NDUFA4 – NDUFA4 mitochondrial complex associated, Chlorocebus sabaeus

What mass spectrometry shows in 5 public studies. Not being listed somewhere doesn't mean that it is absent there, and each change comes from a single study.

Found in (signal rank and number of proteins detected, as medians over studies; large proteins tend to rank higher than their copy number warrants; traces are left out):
- COS-7 cells [no. 1200 of 7900 (1 study)]
- Vero E6 cells (Chlorocebus sabaeus with Severe acute respiratory syndrome coronavirus 2) [no. 2000 of 4400 (3 studies, 320 to 2200)]

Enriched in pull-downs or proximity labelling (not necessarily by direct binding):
- anti-GFP pull-downs from transfected COS7 cells; GFP-Rac1 Q61L pull-down vs GFP alone: quantified only in Rac1 Q61L (n=3)
- anti-GFP pull-downs from transfected COS7 cells; GFP-Rac1 P29S/Q61L pull-down vs GFP alone: quantified only in Rac1 P29S/Q61L (n=3)